## Oryza sativa OsI_35242, Uncharacterized protein

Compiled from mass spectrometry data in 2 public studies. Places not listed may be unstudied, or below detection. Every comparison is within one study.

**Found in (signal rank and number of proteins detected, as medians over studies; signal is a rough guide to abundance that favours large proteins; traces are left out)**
leaf — no. 3600 of 10000 (1 study)

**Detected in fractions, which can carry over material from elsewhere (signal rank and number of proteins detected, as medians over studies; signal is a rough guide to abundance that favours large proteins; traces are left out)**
etiolated seedling, plasma membrane — no. 30 of 1500 (1 study)
leaf sheath, plasma membrane — no. 200 of 1900 (1 study)